== Homo sapiens PLEKHH1 Pleckstrin homology domain-containing family H member 1 [Q9ULM0] ==

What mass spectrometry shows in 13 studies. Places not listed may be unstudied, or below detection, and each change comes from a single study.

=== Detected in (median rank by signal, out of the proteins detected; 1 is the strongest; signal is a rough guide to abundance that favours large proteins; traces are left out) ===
- choroid plexus organoids; rank 3300 of 6300 (1 study)
- SH-SY5Y cells; rank 4100 of 9400 (3 studies, 2100 to 6300)
- iPSC-derived astrocytes; rank 4200 of 6100 (2 studies, 3400 to 4900)

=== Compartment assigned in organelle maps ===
- cytosol; NCI-H2009 cells

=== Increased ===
- talazoparib (50 nM, 48 h) vs DMSO [human MEL202 uveal melanoma cells with SF3B1 R625G mutation]: 1.6× (n=3)

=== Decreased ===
- day 1 vs day 0 of neuronal differentiation [H9 human embryonic stem cells differentiating into induced neurons by NGN2 induction]: 1.7× (n=2)
- day 2 vs day 0 of neuronal differentiation [H9 human embryonic stem cells differentiating into induced neurons by NGN2 induction]: 2.2× (n=2)
- day 4 vs day 0 of neuronal differentiation [H9 human embryonic stem cells differentiating into induced neurons by NGN2 induction]: 4.8× (n=2)
- day 6 vs day 0 of neuronal differentiation [H9 human embryonic stem cells differentiating into induced neurons by NGN2 induction]: 5× (n=2); this study has 3 more such comparisons
- doxycycline-induced CDS2 knockout vs DMSO vehicle [human OMM2.5 uveal melanoma cells expressing Cas9 with a doxycycline-inducible CDS2 sgRNA]: 2.1× (n=3)
- 10 µM TCBPA vs DMSO (8 days) [in vitro differentiated human SGBS adipocytes]: quantified only in DMSO 8 days (n=4)

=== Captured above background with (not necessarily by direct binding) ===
- EGFP-MAST1 truncation mast27 pull-down vs EGFP alone [GFP-Trap pull-downs from human HEK293 cells overexpressing EGFP-tagged constructs]: quantified only in MAST1 trunc 27 (n=3)

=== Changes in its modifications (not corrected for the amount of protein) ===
- S518 and/or S522 phosphorylation (Q9ULM0): doxycycline-induced KRAS G12D vs vehicle [human iPSC-derived alveolar epithelial type 2 cells carrying doxycycline-inducible KRAS G12D]: 1.3× lower (n=4)